Title: Psmd4 26S proteasome non-ATPase regulatory subunit 4, Mus musculus [O35226] (entries 1 to 216 of 433)

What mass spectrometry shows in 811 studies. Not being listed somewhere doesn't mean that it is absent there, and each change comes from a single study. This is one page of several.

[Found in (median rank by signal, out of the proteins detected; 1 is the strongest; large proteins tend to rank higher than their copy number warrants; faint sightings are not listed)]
* pancreatic cancer organoids [rank 120 of 5100 (1 study)]
* kidney tubules [rank 270 of 6100 (2 studies, 220 to 320)]
* lung adenocarcinoma cells [rank 290 of 5500 (1 study)]
* blood myeloid cells [rank 310 of 6000 (1 study)]
* pancreatic epithelial cells [rank 350 of 5400 (1 study)]
* CGR8 cells [rank 410 of 6000 (1 study)]
* Renca cells [rank 180 of 920 (1 study)]
* tenocytes [rank 500 of 6200 (1 study)]
* pluripotent stem cells [rank 540 of 7000 (1 study)]
* GT1-7 cells [rank 410 of 3700 (1 study)]
* C2C12 cells [rank 540 of 6100 (2 studies, 520 to 560)]
* Hepa 1-6 cells [rank 550 of 6100 (2 studies, 460 to 640)]
* B16-F10 cells [rank 620 of 7400 (1 study)]
* retinal progenitor cells [rank 500 of 4700 (1 study)]
* sperm [rank 480 of 4200 (3 studies, 330 to 1300)]
* iKras PDAC cells [rank 530 of 5100 (1 study)]
* hippocampal CA pyramidal cell layer [rank 460 of 3800 (1 study)]
* cultured microglia [rank 640 of 7000 (1 study)]
* head [rank 580 of 5800 (1 study)]
* dentate gyrus granule cell layer [rank 470 of 3700 (1 study)]
* hepatoma cells [rank 720 of 8600 (1 study)]
* pancreatic beta cells [rank 420 of 2700 (2 studies, 200 to 640)]
* small cell lung cancer cells [rank 620 of 5700 (1 study)]
* AML12 cells [rank 620 of 5600 (2 studies, 470 to 760)]
* round spermatids [rank 650 of 6100 (2 studies, 510 to 790)]
* BV-2 cells [rank 660 of 6000 (5 studies, 560 to 2800)]
* immortalized bone marrow-derived macrophages [rank 570 of 4400 (5 studies, 470 to 2600)]
* thymus [rank 760 of 7800 (3 studies, 650 to 900)]
* embryo head [rank 750 of 7400 (1 study)]
* reticulocytes [rank 390 of 2000 (1 study)]
* muscle satellite cells [rank 460 of 2700 (1 study)]
* inhibitory forebrain neurons [rank 550 of 3800 (1 study)]
* MPC3 cells [rank 450 of 2500 (1 study)]
* neuroblastoma tumor [rank 830 of 8200 (2 studies, 610 to 1000)]
* induced regulatory T cells [rank 560 of 3800 (1 study)]
* peritoneal macrophages [rank 760 of 6800 (1 study)]
* cochlea [rank 340 of 1300 (1 study)]
* LLC cells [rank 700 of 5500 (1 study)]
* forebrain excitatory neurons [rank 650 of 4700 (1 study)]
* testis [rank 710 of 5500 (8 studies, middle half 660 to 820)]
* IMG microglial cells [rank 840 of 7700 (2 studies, 750 to 940)]
* orthotopic ovarian tumor [rank 290 of 930 (1 study)]
* embryonic stem cells [rank 680 of 4900 (26 studies, middle half 580 to 860)]
* activated T cells [rank 460 of 2300 (1 study)]
* mIMCD-3 cells [rank 700 of 5100 (2 studies, 650 to 740)]
* activated splenocytes [rank 700 of 5000 (1 study)]
* pancreatic islets [rank 730 of 5500 (7 studies, 420 to 1100)]
* lung fibroblasts [rank 850 of 7100 (1 study)]
* blastocyst [rank 650 of 4200 (5 studies, 380 to 740)]
* Neuro-2a cells [rank 840 of 6900 (3 studies, 820 to 1300)]
* superior mesenteric artery [rank 500 of 2400 (1 study)]
* blood progenitor cells [rank 920 of 8300 (1 study)]
* MutuDC cells [rank 820 of 6400 (1 study)]
* muscle stem cells [rank 780 of 5900 (2 studies, 710 to 860)]
* cortical thymic epithelial cells [rank 560 of 2900 (1 study)]
* Hoxb8 progenitor cells [rank 710 of 4800 (1 study)]
* cancer-associated fibroblasts [rank 780 of 5500 (1 study)]
* pancreatic cancer cells [rank 890 of 7100 (1 study)]
* cytotoxic T cells [rank 850 of 6600 (5 studies, 710 to 1000)]
* CD8+ T cells [rank 850 of 6500 (15 studies, middle half 710 to 1100)]
* NCU10K cells [rank 640 of 3600 (1 study)]
* mast cells [rank 870 of 6600 (1 study)]
* Ba/F3 cells [rank 750 of 4900 (3 studies, 590 to 1100)]
* bone marrow-derived dendritic cells [rank 610 of 3200 (1 study)]
* primary myoblasts [rank 760 of 5000 (2 studies, 730 to 800)]
* Pfa1 embryonic fibroblasts [rank 470 of 1900 (1 study)]
* embryonic cerebral cortex [rank 850 of 6200 (2 studies, 510 to 1200)]
* activated B cells [rank 960 of 7800 (2 studies, 950 to 960)]
* bone marrow pro/pre-B cells [rank 700 of 4200 (1 study)]
* embryonic fibroblasts [rank 770 of 4800 (26 studies, middle half 550 to 960)]
* KPK cells [rank 670 of 3700 (1 study)]
* gonadal white adipocytes [rank 980 of 7600 (1 study)]
* LM3 cells [rank 850 of 5800 (1 study)]
* astrocytes [rank 940 of 6800 (2 studies, 750 to 1100)]
* hippocampal neurons [rank 980 of 7300 (2 studies, 710 to 1200)]
* posterior presomitic mesoderm [rank 1000 of 7400 (1 study)]
* preMegE bone marrow progenitors [rank 760 of 4200 (1 study)]
* gastruloids [rank 830 of 5000 (1 study)]
* macrophages [rank 870 of 5500 (2 studies, 780 to 960)]
* kidney glomerulus [rank 1100 of 8800 (1 study)]
* ML-1 cells [rank 990 of 7000 (1 study)]
* Hoxb8-derived macrophages [rank 850 of 5100 (2 studies, 590 to 1100)]
* spinal cord neural stem cells [rank 870 of 5400 (1 study)]
* NIH-3T3 cells [rank 780 of 4300 (9 studies, middle half 680 to 960)]
* muscle-tendon junction [rank 700 of 3400 (1 study)]
* J774A.1 cells [rank 930 of 5900 (1 study)]
* cardiac outflow tract [rank 950 of 6200 (1 study)]
* 1-cell embryo [rank 610 of 2500 (1 study)]
* neural progenitor cells [rank 600 of 2400 (3 studies, 420 to 1700)]
* rectus femoris muscle [rank 640 of 2700 (1 study)]
* lung tumor [rank 880 of 5000 (2 studies, 760 to 990)]
* RAW264.7 cells (Mus musculus with Streptococcus suis) [rank 660 of 2800 (1 study)]
* cortical cultures [rank 640 of 2700 (2 studies, 280 to 1000)]
* MH22a cells [rank 990 of 6300 (1 study)]
* intestinal organoids [rank 840 of 4600 (3 studies, 820 to 950)]
* kidney medullary cells [rank 810 of 4200 (1 study)]
* C2C12 myoblasts [rank 520 of 1700 (1 study)]
* podocytes [rank 930 of 5500 (2 studies, 640 to 1200)]
* preCFU-E bone marrow progenitors [rank 840 of 4400 (1 study)]
* splenic red pulp macrophages [rank 1000 of 6400 (1 study)]
* liver endothelial cells [rank 810 of 4100 (1 study)]
* Pfa1 cells [rank 810 of 4100 (1 study)]
* frontal cortex [rank 830 of 4200 (3 studies, 710 to 1400)]
* renal proximal tubule cells [rank 580 of 2000 (1 study)]
* skin fibroblasts [rank 930 of 5400 (1 study)]
* jejunum [rank 940 of 5400 (3 studies, 570 to 2200)]
* BMA3.1A7 cells [rank 960 of 5500 (1 study)]
* pre-B cells [rank 710 of 3000 (2 studies, 610 to 810)]
* osteoclasts [rank 760 of 3400 (1 study)]
* neural stem cells [rank 830 of 4000 (3 studies, 630 to 1000)]
* RAW264.7 cells [rank 920 of 4900 (5 studies, 670 to 1200)]
* cortical neurons [rank 920 of 4900 (9 studies, middle half 780 to 1200)]
* somites [rank 1100 of 7500 (1 study)]
* fibroblasts [rank 1100 of 6400 (2 studies, 950 to 1200)]
* spermatogonia [rank 1000 of 5900 (2 studies, 830 to 1200)]
* CD4+ T cells [rank 1000 of 6100 (9 studies, middle half 880 to 1500)]
* thoracic aorta [rank 1200 of 7900 (1 study)]
* mammary tumor cells [rank 700 of 2800 (2 studies, 380 to 1000)]
* anterior presomitic mesoderm [rank 1200 of 7500 (1 study)]
* marginal zone B cells [rank 950 of 4900 (1 study)]
* splenic marginal zone B cells [rank 960 of 4900 (1 study)]
* pericytes [rank 970 of 5000 (1 study)]
* natural killer cells [rank 940 of 4600 (2 studies, 790 to 1100)]
* muscle [rank 820 of 3500 (3 studies, 560 to 940)]
* CLU177 cells [rank 900 of 4100 (1 study)]
* leukemia stem cells [rank 1100 of 6100 (2 studies, 1000 to 1100)]
* calvarial osteoblasts [rank 980 of 4800 (1 study)]
* bone marrow-derived macrophages (Mus musculus with Mycobacterium avium) [rank 650 of 2100 (1 study)]
* MEF cells [rank 1000 of 5100 (1 study)]
* lymph node T cells [rank 1200 of 7000 (1 study)]
* right ventricle [rank 980 of 4800 (4 studies, 200 to 1400)]
* lens [rank 790 of 3100 (2 studies, 750 to 820)]
* spleen [rank 1100 of 6300 (12 studies, middle half 830 to 1600)]
* paw skin [rank 1200 of 6900 (2 studies)]
* bEnd.3 cells [rank 1000 of 5300 (2 studies, 1000 to 1100)]
* lung tumor-derived cells [rank 610 of 1800 (1 study)]
* brainstem [rank 1000 of 5000 (2 studies, 740 to 1300)]
* cortical neurons (Mus musculus with West Nile virus) [rank 1000 of 4800 (1 study)]
* sublingual gland [rank 910 of 3900 (1 study)]
* C2C12 myotubes [rank 890 of 3700 (4 studies, 780 to 1200)]
* dorsal root ganglion [rank 1300 of 7900 (3 studies, 1200 to 1600)]
* cardiac endothelial cells [rank 680 of 2100 (1 study)]
* neocortex [rank 1100 of 5100 (1 study)]
* pancreas [rank 1200 of 7000 (3 studies, 750 to 1500)]
* microglia [rank 1100 of 5600 (10 studies, middle half 910 to 1500)]
* embryo [rank 1100 of 5400 (2 studies, 680 to 1500)]
* morula [rank 850 of 3300 (3 studies, 420 to 1000)]
* liver [rank 1000 of 4500 (93 studies, middle half 800 to 1300)]
* naive CD8+ T cells [rank 1000 of 4700 (2 studies, 860 to 1200)]
* ovary [rank 1200 of 6900 (2 studies, 800 to 1700)]
* monocytic MDSCs [rank 650 of 1900 (1 study)]
* hematopoietic progenitor cells [rank 1200 of 6600 (1 study)]
* tail tendon [rank 730 of 2300 (1 study)]
* blood basophils [rank 920 of 3700 (1 study)]
* bone marrow-derived macrophages [rank 900 of 3600 (13 studies, middle half 840 to 1200)]
* lymph node fibroblastic reticular cells [rank 790 of 2800 (1 study)]
* hepatocytes [rank 950 of 3900 (5 studies, 570 to 1500)]
* cardiomyocytes [rank 970 of 3900 (2 studies, 860 to 1100)]
* nucleus accumbens [rank 1100 of 5400 (1 study)]
* AML cells [rank 1200 of 5600 (1 study)]
* fetal liver HSPCs [rank 960 of 3800 (1 study)]
* heart [rank 960 of 3700 (33 studies, middle half 740 to 1200)]
* Paneth cells [rank 1100 of 4600 (1 study)]
* skeletal muscle fibers [rank 680 of 1800 (1 study)]
* spleen T cells [rank 920 of 3300 (1 study)]
* colon (Mus musculus with Citrobacter rodentium) [rank 1100 of 4700 (1 study)]
* intestine [rank 1400 of 7600 (3 studies, 780 to 1700)]
* reprogrammed hepatocytes [rank 990 of 3800 (1 study)]
* spermatocytes [rank 1300 of 7000 (1 study)]
* prostate [rank 890 of 3100 (2 studies, 860 to 920)]
* oocytes [rank 960 of 3600 (5 studies, 760 to 1500)]
* primary hepatocytes [rank 1100 of 4900 (2 studies, 830 to 1400)]
* B16 cells [rank 1200 of 5600 (1 study)]
* Paneth cells (Mus musculus with Salmonella enterica) [rank 1100 of 4600 (1 study)]
* KP-1 cells [rank 980 of 3600 (1 study)]
* T-cell blasts [rank 1000 of 4100 (1 study)]
* soleus muscle [rank 1100 of 4200 (7 studies, 490 to 1400)]
* MII oocytes [rank 1200 of 5200 (3 studies, 1100 to 1200)]
* cortical cultures (Mus musculus with Human alphaherpesvirus 1) [rank 1100 of 4100 (1 study)]
* lens fiber cells [rank 800 of 2300 (1 study)]
* TtT/GF cells [rank 730 of 2000 (1 study)]
* MIN6 cells [rank 1200 of 5600 (2 studies, 970 to 1500)]
* left atrium [rank 1200 of 5300 (2 studies, 790 to 1600)]
* spleen B cells [rank 1300 of 5900 (2 studies, 1000 to 1500)]
* epididymal white adipose tissue [rank 1200 of 4800 (5 studies, 870 to 1400)]
* left ventricle [rank 1100 of 4700 (6 studies, 200 to 1500)]
* 4-cell embryo [rank 1000 of 3600 (2 studies, 860 to 1200)]
* cortical astrocytes [rank 1000 of 3900 (2 studies, 800 to 1300)]
* lineage-negative bone marrow cells [rank 1100 of 4000 (1 study)]
* E0771 cells [rank 1300 of 6000 (1 study)]
* quadriceps muscle [rank 1100 of 4000 (3 studies, 890 to 1400)]
* cerebellum [rank 1300 of 5500 (9 studies, middle half 1000 to 1700)]
* germinal vesicle oocytes [rank 1000 of 3800 (2 studies, 990 to 1100)]
* liver-recruited macrophages [rank 1200 of 4600 (1 study)]
* aorta [rank 1100 of 4000 (4 studies, 450 to 1300)]
* 2-cell embryo [rank 820 of 2200 (1 study)]
* bone marrow [rank 1400 of 6200 (3 studies, 940 to 1900)]
* spinal cord macrophages [rank 1600 of 8400 (1 study)]
* N9 microglia [rank 1400 of 6300 (1 study)]
* dentate gyrus [rank 1100 of 3800 (2 studies, 730 to 1400)]
* T cells [rank 1200 of 5100 (4 studies, 750 to 1500)]
* prefrontal cortex [rank 1300 of 5600 (4 studies, 970 to 1700)]
* activated CD4+ T cells [rank 1200 of 4600 (2 studies, 1000 to 1400)]
* circle of Willis [rank 1100 of 4000 (1 study)]
* peritoneal exudate cells [rank 1200 of 4700 (1 study)]
* colon [rank 1000 of 3300 (12 studies, middle half 880 to 1300)]
* hippocampal slice culture [rank 740 of 1800 (1 study)]
* bone marrow monocytes [rank 1100 of 4100 (1 study)]
* immortalized macrophages [rank 1000 of 3400 (2 studies, 820 to 1300)]
* skeletal muscle [rank 1000 of 3300 (15 studies, middle half 750 to 1100)]
* preosteoclasts [rank 1300 of 5600 (1 study)]
* cortical GFP-negative cells [rank 1100 of 3900 (2 studies, 980 to 1300)]
* gastrocnemius muscle [rank 990 of 3100 (6 studies, 710 to 1200)]
* full-grown oocytes [rank 1000 of 3200 (2 studies, 710 to 1300)]
* cerebral cortex [rank 1300 of 5000 (13 studies, middle half 1200 to 1400)]
* CT26 cells [rank 820 of 2100 (1 study)]